H16_A2290 (Acyl carrier protein phosphodiesterase) in Cupriavidus necator

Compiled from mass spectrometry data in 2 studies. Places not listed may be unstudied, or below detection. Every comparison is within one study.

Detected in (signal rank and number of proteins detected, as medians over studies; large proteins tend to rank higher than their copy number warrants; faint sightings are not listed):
cultured cells | #540 of 3100 (2 studies, 460 to 620)

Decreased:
dilution rate 0.25 per h vs 0.05 per h, both fructose-limited [Cupriavidus necator H16 cells from substrate-limited chemostats]: 4.3× (n=4)
5% CO2 vs 0.05% CO2 [Cupriavidus necator H16 strain 2071 autotrophic cultures]: 2× (n=3)